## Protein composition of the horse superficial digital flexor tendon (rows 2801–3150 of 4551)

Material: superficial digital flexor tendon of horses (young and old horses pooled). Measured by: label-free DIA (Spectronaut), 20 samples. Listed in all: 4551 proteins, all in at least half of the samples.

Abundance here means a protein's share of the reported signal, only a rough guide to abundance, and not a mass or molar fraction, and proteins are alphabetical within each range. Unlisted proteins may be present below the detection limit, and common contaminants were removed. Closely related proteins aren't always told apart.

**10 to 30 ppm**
  A0A3Q2H7D9 (GOLD domain-containing protein)
  A0A3Q2HS54 (Cadherin domain-containing protein)
  ABRAXAS2 (Abraxas 2, BRISC complex subunit) [A0A3Q2H0Z7]
  ACAD8 (Acyl-CoA dehydrogenase family member 8) [F6ZTZ5]
  ACOT8 (palmitoyl-CoA hydrolase) [A0A3Q2GVP6]
  ACSL5 (Long-chain-fatty-acid--CoA ligase) [A0A3Q2HSE7]
  ADAL (Adenosine deaminase like) [F7DTZ5]
  ADO (2-aminoethanethiol dioxygenase) [A0A3Q2HM22]
  ADPRH (ADP-ribosylarginine hydrolase) [A0A9L0R9G4]
  AFAP1L2 (Actin filament associated protein 1 like 2) [A0A3Q2HBW2]
  AFDN (Afadin, adherens junction formation factor) [A0A3Q2L1F7]
  AGO1 (Argonaute RISC component 1) [F6QQB3]
  AGO3 (Protein argonaute-3) [A0A9L0SRU1]
  ALDH5A1 (Succinate-semialdehyde dehydrogenase, mitochondrial) [A0A9L0SUE2]
  ANG (Angiogenin) [Q5VI84]
  ANK3 (Ankyrin 3) [A0A3Q2H0A1]
  ANKH (ANKH inorganic pyrophosphate transport regulator) [A0A3Q2HLR9]
  ANKRD13A (Ankyrin repeat domain 13A) [A0A9L0QWM1]
  ANKS1A (Ankyrin repeat and sterile alpha motif domain containing 1A) [F7DC79]
  APPL2 (Adaptor protein, phosphotyrosine interacting with PH domain and leucine zipper 2) [A0A9L0S5X1]
  ARFGAP2 (ADP-ribosylation factor GTPase-activating protein 2) [A0A3Q2HR20]
  ARHGAP25 (Rho GTPase activating protein 25) [F6YC63]
  ARHGEF1 (Rho guanine nucleotide exchange factor 1) [A0A3Q2GZS0]
  ARHGEF17 (Rho guanine nucleotide exchange factor 17) [A0A9L0TFZ2]
  ARL15 (ADP ribosylation factor like GTPase 15) [A0A9L0SE54]
  ARMCX1 (Armadillo repeat containing X-linked 1) [A0A3Q2HE84]
  ARMT1 (Sugar phosphate phosphatase) [F6UY34]
  ARRB2 (Beta-arrestin-2) [A0A9L0RRW3]
  ARSD (Arylsulfatase D) [A0A3Q2KTU9]
  ATAD3A (ATPase family AAA domain containing 3A) [A0A9L0RU17]
  ATE1 (Arginyl-tRNA--protein transferase 1) [A0A3Q2HL97]
  ATG5 (Autophagy protein 5) [A0A3Q2H876]
  ATP6AP1 (ATPase H+ transporting accessory protein 1) [F7DG10]
  ATP6V1C1 (V-type proton ATPase subunit C) [A0A3Q2LDY4]
  ATXN3 (ubiquitinyl hydrolase 1) [A0A3Q2GUR0]
  BABAM2 (BRISC and BRCA1-A complex member 2) [F6STU2]
  BICD2 (BICD cargo adaptor 2) [A0A9L0RUD6]
  BPNT1 (3'(2'),5'-bisphosphate nucleotidase 1) [A0A3Q2HBV4]
  BRCC3 (Lys-63-specific deubiquitinase) [F6YDI4]
  BTF3 (Transcription factor BTF3) [A0A9L0TFZ6]
  C7H11orf58 (Small acidic protein) [A0A9L0S6U3]
  CAB39 (Calcium binding protein 39) [A0A9L0R8V1]
  CAB39L (Calcium binding protein 39 like) [F6T2P2]
  CALHM2 (Calcium homeostasis modulator family member 2) [F7BY54]
  CALHM6 (Calcium homeostasis modulator family member 6) [A0A9L0TU96]
  CASP14 (Caspase 14) [A0A9L0SSA5]
  CASP3 (Caspase-3) [F7A730]
  CC2D1A (Coiled-coil and C2 domain containing 1A) [F7DVZ8]
  CCDC97 (Coiled-coil domain containing 97) [A0A9L0SJA5]
  CCN5 (Cellular communication network factor 5) [A0A9L0SBB3]
  CCNY (Cyclin Y) [A0A9L0SF12]
  CDV3 (CDV3 homolog) [A0A3Q2H2J8]
  CEP170 (Centrosomal protein 170) [A0A3Q2HAX7]
  CGGBP1 (CGG triplet repeat binding protein 1) [F6RZ10]
  CHORDC1 (Cysteine and histidine-rich domain-containing protein 1) [F6XZX6]
  CKAP5 (Cytoskeleton associated protein 5) [F6YL89]
  CLASP1 (Cytoplasmic linker associated protein 1) [F6YU58]
  CLDND1 (Claudin domain containing 1) [A0A9L0SMY3]
  CLNS1A (Methylosome subunit pICln) [A0A5F5PKG8]
  CLYBL (Citramalyl-CoA lyase) [A0A9L0RXC7]
  CMTM6 (CKLF like MARVEL transmembrane domain containing 6) [A0A3Q2HTZ7]
  CMTM7 (CKLF like MARVEL transmembrane domain containing 7) [A0A9L0T2C2]
  COMMD2 (COMM domain containing 2) [F6W7S1]
  COMMD4 (COMM domain containing 4) [A0A9L0RI49]
  COMMD6 (COMM domain-containing protein 6) [F6YTA7]
  COQ8A (Atypical kinase COQ8A, mitochondrial) [A0A9L0SB36]
  COQ8B (Coenzyme Q8B) [A0A9L0R3I6]
  COX7A1 (Cytochrome c oxidase subunit 7A1, mitochondrial) [F7AKP1]
  CPT1A (carnitine O-palmitoyltransferase) [A0A3Q2H894]
  CRAT (Carnitine O-acetyltransferase) [A0A3Q2HMG4]
  CRTAP (Cartilage associated protein) [A0A9L0S6C4]
  CSF1 (Colony stimulating factor 1) [F6SXC4]
  CSNK2A1 (non-specific serine/threonine protein kinase) [A0A3Q2I8V6]
  CSTF2 (Cleavage stimulation factor subunit 2) [A0A9L0R7H3]
  CTDSP1 (CTD small phosphatase 1) [A0A9L0SRH3]
  CUL2 (Cullin 2) [A0A3Q2L9D5]
  CUL3 (Cullin 3) [A0A5F5Q1S8]
  CWF19L1 (CWF19-like protein 1) [F6X7E1]
  CXCL12 (Stromal cell-derived factor 1) [A0A5F5Q038]
  CYBB (Cytochrome b-245 heavy chain) [A0A3Q2ICY6]
  CYRIA (CYFIP-related Rac1 interactor A) [A0A9L0RXH0]
  D2HGDH (D-2-hydroxyglutarate dehydrogenase, mitochondrial) [A0A3Q2HMV1]
  DCAF7 (DDB1 and CUL4 associated factor 7) [A0A5F5PQY6]
  DDX39A (RNA helicase) [A0A3Q2HBP7]
  DHCR7 (7-dehydrocholesterol reductase) [F6TQP5]
  DHRS7B (Dehydrogenase/reductase SDR family member 7B) [A0A9L0SWW1]
  DIP2B (Disco interacting B) [A0A9L0SED4]
  DLGAP4 (DLG associated protein 4) [F6ZKA8]
  DMTN (Dematin actin binding protein) [A0A3Q2KLN5]
  DNAJC3 (DnaJ homolog subfamily C member 3) [A0A3Q2H8D2]
  DPAGT1 (UDP-N-acetylglucosamine--dolichyl-phosphate N-acetylglucosaminephosphotransferase) [A0A9L0TJV9]
  DPP9 (Dipeptidyl peptidase 9) [A0A3Q2LDE0]
  DRG2 (Developmentally regulated GTP binding protein 2) [A0A9L0RJI9]
  DUT (Deoxyuridine 5'-triphosphate nucleotidohydrolase) [A0A3Q2H2S3]
  EDC4 (Enhancer of mRNA-decapping protein 4) [F7BBD9]
  EDNRA (Endothelin-1 receptor) [A0A3Q2HSI2]
  EIF3E (Eukaryotic translation initiation factor 3 subunit E) [A0A9L0TC24]
  EIF4G2 (Eukaryotic translation initiation factor 4 gamma 2) [A0A3Q2GWH5]
  ENG (Endoglin) [A0A3Q2HJG4]
  ENPP2 (Ectonucleotide pyrophosphatase/phosphodiesterase 2) [F6Z7X8]
  ENPP4 (bis(5'-adenosyl)-triphosphatase) [F6RYF9]
  ENPP5 (Ectonucleotide pyrophosphatase/phosphodiesterase family member 5) [A0A3Q2HFH0]
  ENSA (Alpha-endosulfine) [A0A9L0R4E0]
  EPB42 (Erythrocyte membrane protein band 4.2) [F6ZDW1]
  EPHX2 (Epoxide hydrolase 2) [F7C407]
  ERLEC1 (Endoplasmic reticulum lectin) [F6Q5V6]
  EXOC1 (Exocyst complex component 1) [A0A3Q2HK08]
  EXOC5 (Exocyst complex component 5) [F6USX7]
  EXOSC1 (Exosome component 1) [A0A9L0SI62]
  EXOSC2 (Exosome component 2) [F6V445]
  EXOSC4 (Exosome component 4) [F6ZU96]
  FADD (FAS-associated death domain protein) [F6S6C9]
  FAHD1 (Acylpyruvase FAHD1, mitochondrial) [F7A6M5]
  FAM151B (Family with sequence similarity 151 member B) [F7AQM1]
  FAP (Fibroblast activation protein alpha) [A0A3Q2HB68]
  FAT4 (FAT atypical cadherin 4) [F6ZIA3]
  FBXL8 (F-box and leucine rich repeat protein 8) [A0A3Q2HZ50]
  FBXO22 (FIST C-domain domain-containing protein) [F7A351]
  FCHO2 (F-BAR domain only protein 2) [A0A3Q2H584]
  FDXR (NADPH:adrenodoxin oxidoreductase, mitochondrial) [A0A5F5Q0K0]
  FGF18 (Fibroblast growth factor 18) [A0A3Q2H481]
  FPGT (Fucose-1-phosphate guanylyltransferase) [A0A3Q2H177]
  FTO (Alpha-ketoglutarate-dependent dioxygenase FTO) [A0A3Q2HV27]
  FUBP3 (Far upstream element binding protein 3) [F7BEY7]
  GAA (Lysosomal alpha-glucosidase) [F6W5W1]
  GALNT15 (Polypeptide N-acetylgalactosaminyltransferase) [A0A3Q2HH16]
  GAPVD1 (GTPase activating protein and VPS9 domains 1) [A0A3Q2H270]
  GAS1 (Growth arrest specific 1) [A0A9L0R3U8]
  GAS6 (Vitamin K-dependent protein S) [A0A9L0SHI4]
  GATD1 (Glutamine amidotransferase-like class 1 domain-containing protein 1) [A0A9L0TLA7]
  GCA (Grancalcin) [F7BK61]
  GFPT2 (glutamine--fructose-6-phosphate transaminase (isomerizing)) [F6Z640]
  GLT8D1 (Glycosyltransferase 8 domain-containing protein 1) [A0A9L0TK73]
  GLUL (Glutamine synthetase) [F6TAZ0]
  GMPR2 (GMP reductase) [A0A5F5PLT3]
  GOLM1 (Golgi membrane protein 1) [A0A9L0R3F3]
  GOLPH3L (Golgi phosphoprotein 3 like) [F6X7B0]
  GOLT1B (Golgi transport 1B) [A0A9L0RSQ5]
  GPD2 (Glycerol-3-phosphate dehydrogenase) [A0A3Q2LM14]
  GSK3B (Glycogen synthase kinase-3 beta) [F6SA86]
  GTF2F2 (General transcription factor IIF subunit 2) [F6YJV0]
  GUCY1B1 (Guanylate cyclase soluble subunit beta-1) [F6WH64]
  GULP1 (GULP PTB domain containing engulfment adaptor 1) [A0A3Q2I0R0]
  GYS1 (Glycogen [starch] synthase) [A0A9L0R5Z0]
  HBS1L (HBS1-like protein) [A0A9L0RHR0]
  HDHD2 (Haloacid dehalogenase-like hydrolase domain-containing protein 2) [F6PRF1]
  HERC4 (HECT and RLD domain containing E3 ubiquitin protein ligase 4) [F6QI34]
  HEXA (Beta-hexosaminidase) [A0A5F5PPC4]
  HIRIP3 (HIRA interacting protein 3) [F7D7C8]
  HMGN1 (High mobility group nucleosome binding domain 1) [A0A9L0S4V0]
  HNRNPLL (Heteroous nuclear ribonucleoprotein L like) [A0A9L0RA12]
  HSPBP1 (HSPA (Hsp70) binding protein 1) [F6U276]
  IAH1 (Isoamyl acetate-hydrolyzing esterase 1 homolog) [A0A9L0SME8]
  ICOSLG (Ig-like domain-containing protein) [A0A9L0TUF8]
  IGFBP4 (Insulin-like growth factor-binding protein 4) [F7B7A1]
  IL18 (Interleukin-18) [Q9XSQ7]
  IL20RB (Interleukin 20 receptor subunit beta) [A0A5F5PPH3]
  IL33 (Interleukin-33) [A0A5F5PWL7]
  IMPA2 (Inositol-1-monophosphatase) [F6R2H7]
  INF2 (Inverted formin 2) [F6UX87]
  IRF2BP2 (Interferon regulatory factor 2 binding protein 2) [F6VPN9]
  ITCH (E3 ubiquitin-protein ligase) [A0A9L0RPW5]
  ITPR2 (Inositol 1,4,5-trisphosphate receptor) [A0A5F5PS97]
  ITSN2 (Intersectin 2) [F6ZBZ3]
  JAK1 (Tyrosine-protein kinase) [A0A3Q2HL76]
  KANK3 (KN motif and ankyrin repeat domains 3) [F6ZW74]
  KIF13B (Kinesin family member 13B) [A0A3Q2ICN9]
  KLKB1 (Kallikrein B1) [A0A9L0S4R5]
  LAGE3 (L antigen family member 3) [A0A3Q2HA32]
  LARP6 (La ribonucleoprotein 6, translational regulator) [A0A9L0RF29]
  LBR (Delta(14)-sterol reductase LBR) [A0A3Q2GWX9]
  LGMN (Legumain) [A0A5F5PT09]
  LIG3 (DNA ligase) [A0A9L0S340]
  LIMD1 (LIM domain-containing protein 1) [A0A9L0SAP1]
  LIPA (sterol esterase) [A0A9L0TRN5]
  LMAN2L (Lectin, mannose binding 2 like) [A0A3Q2L8J8]
  LOC100050322 (Glutathione S-transferase theta-1) [F7DZD2]
  LOC100054688 (Xanthine dehydrogenase/oxidase) [A0A9L0RKU6]
  LOC100054696 (DnaJ homolog subfamily A member 1) [F7DWL0]
  LOC100061763 (Pregnancy zone protein) [F6REX3]
  LOC100063474 (VWFA domain-containing protein) [A0A9L0REV6]
  LOC100068447 (Ig-like domain-containing protein) [A0A9L0RM79]
  LOC100146833 (aldehyde oxidase) [F6W6W9]
  LOC111771128 (PH domain-containing protein) [A0A3Q2L326]
  LTBP1 (Latent transforming growth factor beta binding protein 1) [F6W6E8]
  MAN1A1 (alpha-1,2-Mannosidase) [A0A9L0R472]
  MAP2K6 (mitogen-activated protein kinase kinase) [A0A9L0SV87]
  MAPKAPK2 (MAPK activated protein kinase 2) [F6X3P7]
  MARS1 (Methionine--tRNA ligase, cytoplasmic) [A0A9L0SD70]
  MAT1A (S-adenosylmethionine synthase) [F6S3W6]
  MAVS (Mitochondrial antiviral signaling protein) [A0A3Q2ICL5]
  MCCC2 (methylcrotonoyl-CoA carboxylase) [A0A5F5Q004]
  MCEE (Methylmalonyl-CoA epimerase) [A0A9L0R373]
  MCMBP (Mini-chromosome maintenance complex-binding protein) [F7D1H0]
  MELTF (Melanotransferrin) [F7DGD6]
  MICAL1 (F-actin monooxygenase) [F7DYV8]
  MICOS10 (MICOS complex subunit MIC10) [A0A3Q2L0F9]
  MOGS (Mannosyl-oligosaccharide glucosidase) [F6ULE3]
  MRE11 (Double-strand break repair protein) [A0A9L0S820]
  MRPS16 (Mitochondrial ribosomal protein S16) [F6RC42]
  MT-ATP8 (ATP synthase F(0) complex subunit 8) [P48663]
  MTCH1 (Mitochondrial carrier 1) [A0A3Q2H0Y7]
  MTX1 (Metaxin-1) [F7DLU0]
  NADK2 (NAD(+) kinase) [A0A3Q2GYY5]
  NAPRT (Nicotinate phosphoribosyltransferase) [F7CTR2]
  NCK2 (Cytoplasmic protein) [A0A3Q2H3S9]
  NDUFAF3 (NADH dehydrogenase [ubiquinone] 1 alpha subcomplex assembly factor 3) [F6Z8H7]
  NECTIN1 (Nectin cell adhesion molecule 1) [A0A9L0TJZ5]
  NEDD4 (HECT-type E3 ubiquitin transferase) [A0A9L0T4M0]
  NEDD4L (HECT-type E3 ubiquitin transferase) [F6WJX8]
  NELFCD (Negative elongation factor complex member C/D) [A0A9L0TKH0]
  NEXN (Nexilin F-actin binding protein) [A0A9L0RI93]
  NFIA (Nuclear factor 1) [A0A3Q2I5H4]
  NIT1 (Nitrilase 1) [A0A3Q2I737]
  NOLC1 (Nucleolar and coiled-body phosphoprotein 1) [F6SIH2]
  NQO2 (N-ribosyldihydronicotinamide:quinone reductase 2) [A0A9L0RDR6]
  NR2C2AP (Nuclear receptor 2C2 associated protein) [A0A3Q2H8J4]
  NSUN2 (tRNA (cytosine(34)-C(5))-methyltransferase) [F6X1V6]
  NUP107 (Nuclear pore complex protein) [A0A9L0S2W9]
  NUP43 (Nucleoporin 43) [F7ABD6]
  OARD1 (O-acyl-ADP-ribose deacylase 1) [A0A9L0RZZ0]
  OSBPL9 (Oxysterol-binding protein) [A0A3Q2I5S7]
  OSGEP (N(6)-L-threonylcarbamoyladenine synthase) [A0A9L0SPP9]
  OTOR (Otoraplin) [F7AH43]
  PACS1 (Phosphofurin acidic cluster sorting protein 1) [F7A425]
  PAMR1 (Inactive serine protease PAMR1) [A0A3Q2I5J2]
  PCDHGC5 (Protocadherin gamma subfamily C, 5) [A0A5F5PZ67]
  PDHX (Dihydrolipoamide acetyltransferase component of pyruvate dehydrogenase complex) [A0A9L0SU38]
  PDK3 (Protein-serine/threonine kinase) [A0A9L0RJ45]
  PI16 (Peptidase inhibitor 16) [F6QXQ3]
  PIK3C3 (Phosphatidylinositol 3-kinase catalytic subunit type 3) [A0A3Q2KR82]
  PIP5K1A (Phosphatidylinositol-4-phosphate 5-kinase type 1 alpha) [F6TGG7]
  PITPNA (Phosphatidylinositol transfer protein alpha isoform) [F6ZW92]
  PML (PML nuclear body scaffold) [F7BQ20]
  PNKP (Polynucleotide kinase 3'-phosphatase) [A0A5F5Q2T5]
  PNPO (pyridoxal 5'-phosphate synthase) [A0A9L0T9S0]
  POLDIP2 (DNA polymerase delta interacting protein 2) [A0A3Q2KLL8]
  POLR2B (DNA-directed RNA polymerase) [F6ZLV2]
  POLR2G (DNA-directed RNA polymerase subunit) [F6RG40]
  PPP1R12C (Protein phosphatase 1 regulatory subunit) [A0A9L0SBF6]
  PPP2R5C (Serine/threonine-protein phosphatase 2A 56 kDa regulatory subunit) [A0A3Q2H408]
  PPP4R1 (Protein phosphatase 4 regulatory subunit 1) [A0A3Q2LM83]
  PPP6C (Serine/threonine-protein phosphatase) [F6VRC2]
  PRKG1 (cGMP-dependent protein kinase) [F7BM62]
  PRPF3 (U4/U6 small nuclear ribonucleoprotein Prp3) [A0A9L0T345]
  PRPF31 (U4/U6 small nuclear ribonucleoprotein Prp31) [F6T5B7]
  PRPF4 (Pre-mRNA processing factor 4) [A0A3Q2HR67]
  PRPSAP1 (Phosphoribosyl pyrophosphate synthetase associated protein 1) [A0A9L0TIU7]
  PRR14 (Proline rich 14) [A0A9L0S162]
  PSMG3 (Proteasome assembly chaperone 3) [A0A9L0SPB1]
  PSTPIP2 (Proline-serine-threonine phosphatase interacting protein 2) [A0A9L0R555]
  PTBP2 (Polypyrimidine tract binding protein 2) [A0A9L0SXZ9]
  PTK7 (Protein tyrosine kinase 7 (inactive)) [A0A9L0RW16]
  PTPN6 (Tyrosine-protein phosphatase non-receptor type) [F6U9W6]
  PYCR1 (Pyrroline-5-carboxylate reductase) [A0A3Q2HE24]
  RAB27B (small monomeric GTPase) [A0A9L0RNJ4]
  RAB3D (Ras-related protein Rab-3) [F7DZ70]
  RANBP2 (RAN binding protein 2) [F6RGL2]
  RAP1GDS1 (Rap1 GTPase-GDP dissociation stimulator 1) [F6TFL5]
  RAVER1 (Ribonucleoprotein, PTB binding 1) [A0A9L0TS61]
  RBM12 (RNA binding motif protein 12) [F6WKN7]
  RBM22 (Pre-mRNA-splicing factor RBM22) [F7DMR4]
  RBP2 (Retinol binding protein 2) [F7BYU6]
  RILPL1 (RILP-like protein 1) [A0A9L0SEC9]
  RIMOC1 (RAB7A interacting MON1-CCZ1 complex subunit 1) [A0A3Q2HWU9]
  RIPOR1 (RHO family interacting cell polarization regulator 1) [A0A9L0SYN5]
  RNF2 (E3 ubiquitin-protein ligase RING2) [F7DSH8]
  RPAP3 (RNA polymerase II-associated protein 3) [F7DHF7]
  RPL34 (Large ribosomal subunit protein eL34) [F7CGI0]
  RPL37A (60S ribosomal protein L37a) [A0A9L0S029]
  RRAS2 (RAS related 2) [A0A9L0T2W0]
  RTF1 (RTF1 homolog, Paf1/RNA polymerase II complex component) [A0A9L0TPC4]
  RUFY1 (RUN and FYVE domain containing 1) [A0A9L0SXY9]
  RUFY2 (RUN and FYVE domain containing 2) [A0A5F5PZD6]
  S1PR1 (Sphingosine 1-phosphate receptor 1) [F7BGR2]
  SCARA3 (Scavenger receptor class A member 3) [F7AR72]
  SCLY (Selenocysteine lyase) [A0A3Q2HL22]
  SDF4 (45 kDa calcium-binding protein) [F6PNM1]
  SF3A2 (Splicing factor 3a subunit 2) [A0A3Q2H3Z3]
  SGCG (Gamma-sarcoglycan) [A0A9L0RHI5]
  SLC25A10 (Solute carrier family 25 member 10) [F6WAP2]
  SLC2A1 (Solute carrier family 2 member 1) [A0A9L0SP20]
  SLC35A1 (Solute carrier family 35 member A1) [F7CRX2]
  SMAD3 (Mothers against decapentaplegic homolog) [A0A3Q2HWG4]
  SMCHD1 (Structural maintenance of chromosomes flexible hinge domain containing 1) [A0A3Q2H025]
  SMPDL3B (Sphingomyelin phosphodiesterase acid like 3B) [A0A9L0T0B4]
  SNRPB2 (Small nuclear ribonucleoprotein polypeptide B2) [F7AAY0]
  SNTA1 (Syntrophin alpha 1) [F6V2J7]
  SON (SON DNA and RNA binding protein) [F7DA69]
  SPART (Spartin) [A0A9L0RP28]
  SPTB (Spectrin beta chain) [A0A3Q2HTV6]
  SREK1 (Splicing regulatory glutamic acid and lysine rich protein 1) [A0A9L0R5X6]
  SRP14 (Signal recognition particle 14 kDa protein) [A0A3Q2ICP6]
  SRP54 (Signal recognition particle 54 kDa protein) [A0A9L0R9X2]
  SRP72 (Signal recognition particle subunit SRP72) [A0A5F5Q168]
  SRP9 (Signal recognition particle 9) [A0A9L0RJE2]
  SRSF11 (Serine and arginine rich splicing factor 11) [F6R3Q3]
  SSU72 (RNA polymerase II subunit A C-terminal domain phosphatase SSU72) [A0A3Q2HKJ5]
  STAMBP (STAM binding protein) [A0A9L0R114]
  STAT5A (Signal transducer and activator of transcription) [A0A5F5PS00]
  STAT6 (Signal transducer and activator of transcription) [F6WTW0]
  STAU1 (Staufen double-stranded RNA binding protein 1) [F7BJQ7]
  STK3 (Serine/threonine-protein kinase 3) [A0A9L0RP65]
  STMN1 (Stathmin) [A0A9L0RA24]
  STRN (Striatin) [A0A3Q2H6U2]
  STXBP1 (Syntaxin-binding protein 1) [A0A3Q2HPR3]
  SUGT1 (SGT1 homolog, MIS12 kinetochore complex assembly cochaperone) [A0A9L0S3F5]
  SUOX (sulfite oxidase) [F6UC66]
  SVEP1 (Sushi, von Willebrand factor type A, EGF and pentraxin domain containing 1) [F6YUK8]
  SYNGR2 (Synaptogyrin) [F6WKC9]
  TACC1 (Transforming acidic coiled-coil containing protein 1) [F7DMN7]
  TAOK3 (Serine/threonine-protein kinase TAO3) [A0A3Q2I7H7]
  TBC1D13 (TBC1 domain family member 13) [A0A9L0SZS8]
  TBC1D23 (TBC1 domain family member 23) [A0A3Q2I1U4]
  TGFBR2 (TGF-beta receptor type-2) [A0A9L0T0Z7]
  THBD (Thrombomodulin) [F6PNE7]
  THEM4 (Acyl-coenzyme A thioesterase THEM4) [A0A3Q2HEE7]
  TIGD5 (Tigger transposable element derived 5) [A0A9L0TCD0]
  TIPRL (TIP41-like protein) [A0A9L0TIR0]
  TKFC (Triokinase/FMN cyclase) [A0A9L0T180]
  TM7SF2 (Transmembrane 7 superfamily member 2) [A0A9L0SY72]
  TMED1 (Transmembrane emp24 domain-containing protein 1) [F6YEA3]
  TMEM30A (Cell cycle control protein 50A) [A0A3Q2GZD1]
  TNFAIP6 (TNF alpha induced protein 6) [A0A5F5PRN5]
  TNPO2 (Transportin 2) [F7D587]
  TRIM16 (Tripartite motif containing 16) [A0A3Q2H6T2]
  TSC22D4 (TSC22 domain family member 4) [A0A3Q2I4W2]
  TULP3 (TUB like protein 3) [A0A9L0RP74]
  TXNL4A (Thioredoxin like 4A) [A0A9L0RJY1]
  UBE4A (Ubiquitin conjugation factor E4) [A0A9L0RZB3]
  UBXN6 (UBX domain protein 6) [A0A9L0T903]
  USP12 (ubiquitinyl hydrolase 1) [A0A9R1SGH9]
  VAMP5 (Vesicle associated membrane protein 5) [F7DCD3]
  VAT1L (Vesicle amine transport 1 like) [F7BQE9]
  VKORC1L1 (vitamin-K-epoxide reductase (warfarin-sensitive)) [A0A9L0TGR4]
  VNN2 (Vanin 2) [A0A5F5Q314]
  VPS26C (VPS26 endosomal protein sorting factor C) [F7CJJ6]
  VPS35L (VPS35 endosomal protein-sorting factor-like) [F6T9J3]
  VPS4A (vesicle-fusing ATPase) [A0A3Q2HUA3]
  WASHC4 (WASH complex subunit 4) [A0A3Q2IAN7]
  WIPI2 (WD repeat domain phosphoinositide-interacting protein 2) [A0A9L0SQR7]
  WNK1 (non-specific serine/threonine protein kinase) [A0A3Q2ID61]
  WNT11 (Protein Wnt) [A0A9L0SLT7]
  YTHDF2 (YTH domain-containing family protein) [A0A9L0RMA5]
  YTHDF3 (YTH domain-containing family protein) [A0A3Q2GXB8]
  ZC3HAV1 (Zinc finger CCCH-type containing, antiviral 1) [F6S442]
  ZC3HAV1L (Zinc finger CCCH-type containing, antiviral 1 like) [A0A9L0RXG6]
  ZC3HC1 (Zinc finger C3HC-type containing 1) [A0A9L0S7Q2]
  ZFYVE21 (Zinc finger FYVE-type containing 21) [A0A5F5PS08]
  ZNF326 (DBIRD complex subunit ZNF326) [F6SMB9]